PAP2 Probable plastid-lipid-associated protein 2, chloroplastic, Arabidopsis thaliana

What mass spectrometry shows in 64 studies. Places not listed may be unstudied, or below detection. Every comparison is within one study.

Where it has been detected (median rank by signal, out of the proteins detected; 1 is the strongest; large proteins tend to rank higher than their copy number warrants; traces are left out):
  seedling (Arabidopsis thaliana with Actinacidiphila cocklensis)	#230 of 2400 (1 study)
  seedling (Arabidopsis thaliana with Actinacidiphila bryophytorum)	#310 of 2400 (1 study)
  rosette	#760 of 4600 (2 studies, 720 to 800)
  leaf	#610 of 2600 (13 studies, middle half 470 to 810)
  seedling	#770 of 3800 (19 studies, middle half 540 to 1100)
  shoot	#860 of 4100 (6 studies, 130 to 1300)
  dry seed	#740 of 2800 (1 study)
  leaf epidermis	#1100 of 3700 (1 study)
  leaf epidermis (Arabidopsis thaliana with Fusarium graminearum)	#1100 of 3600 (1 study)
  cell suspension culture	#1400 of 4800 (1 study)
  root	#1500 of 5700 (6 studies, 720 to 2400)
  seed	#1500 of 4600 (2 studies, 760 to 2300)
  whole plant	#1700 of 4600 (5 studies, 410 to 3300)
  cultured cells	#2300 of 3500 (3 studies, 1500 to 3400)
  mature pollen	#2400 of 3700 (1 study)

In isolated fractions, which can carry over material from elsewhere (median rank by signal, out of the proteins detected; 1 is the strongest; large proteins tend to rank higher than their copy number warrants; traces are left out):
  shoot, thylakoids	#140 of 2600 (1 study)
  leaf, thylakoid membranes	#250 of 1600 (2 studies, 180 to 310)
  chloroplasts	#460 of 3700 (1 study)
  leaf apoplast, apoplastic fluid	#320 of 1800 (1 study)
  leaf apoplast, apoplastic fluid (Arabidopsis thaliana with Albugo laibachii)	#350 of 2000 (1 study)
  cultured cells, clathrin-coated vesicles	#460 of 3400 (1 study)
  seed, polysomes	#820 of 6400 (1 study)
  leaf, chloroplasts	#380 of 1400 (1 study)
  leaf apoplast, apoplastic fluid (Arabidopsis thaliana with Albugo candida)	#510 of 2000 (1 study)
  seed, monosomes	#1200 of 6300 (1 study)
  hypocotyl, cytosol	#840 of 2900 (1 study)

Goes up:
  rosette leaves of Arabidopsis thaliana Col-0 plants; combined high light and chilling stress (72 h) vs control conditions, in Col-0: 2.1-fold (n=3)
  rosette leaves of hydroponically grown Arabidopsis thaliana Col-0 plants; iron deficiency vs control: 2-fold (n=4)
  rosette leaves of hydroponically grown Arabidopsis thaliana Col-0 plants; simultaneous copper and iron deficiency vs control: 2.1-fold (n=4)
  leaves of five-week-old Arabidopsis thaliana plants; 24 h high light vs control light, wild type: 1.6-fold (n=3)
  seedlings of Arabidopsis thaliana Col-0; clpc1 mutant vs wild type: 1.6-fold (n=3)
  3-day-old Arabidopsis thaliana seedlings; heterozygous uS10c deletion vs wild type: 1.6-fold (n=3)
  seedlings of Arabidopsis thaliana Col-0; 150 mM NaCl for 2 days vs untreated, in Col-0: 1.9-fold (n=3)
  Arabidopsis thaliana cell suspension cultures; light-grown vs dark-grown: 5.4-fold (n=4)
  Arabidopsis thaliana Col-0 plants; carbon starvation vs control with carbon: 1.7-fold (n=4)
  Arabidopsis thaliana Col-0 plants; nitrogen starvation vs control with nitrogen: 1.6-fold (n=4)
  Arabidopsis thaliana plants; nitrogen starvation vs control with nitrogen, in atg5 knockout: 2.9-fold (n=4)
  Arabidopsis thaliana plants; nitrogen starvation vs control with nitrogen, in atg7 knockout: 3.6-fold (n=4)
  Arabidopsis thaliana plants; nitrogen starvation vs control with nitrogen, in atg8 nine-gene mutant: 2.4-fold (n=4)

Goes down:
  roots of 11-day-old Arabidopsis thaliana seedlings; 10 mM KNO3 vs 1 mM KNO3, in Col-0 wild type: 2.6-fold (n=4)
  roots of 11-day-old Arabidopsis thaliana seedlings; 10 mM KNO3 vs 1 mM KNO3, in anac mutant: 1.7-fold (n=3)
  whole Arabidopsis thaliana plants; var1-1 mutant vs wild type, at 22 °C: 1.7-fold (n=3)
  shoots of Arabidopsis thaliana seedlings; 48 h phosphate resupply vs continued phosphate starvation: 1.7-fold (n=4)

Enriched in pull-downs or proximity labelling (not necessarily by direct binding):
  anti-GFP pull-downs from three-week-old Arabidopsis thaliana plants; SWP73B-YFP pull-down vs YFP-only control: 6.5-fold (n=6)
  anti-GFP pull-downs from three-week-old Arabidopsis thaliana plants; SWI3D-YFP pull-down vs YFP-only control: 2.4-fold (n=3)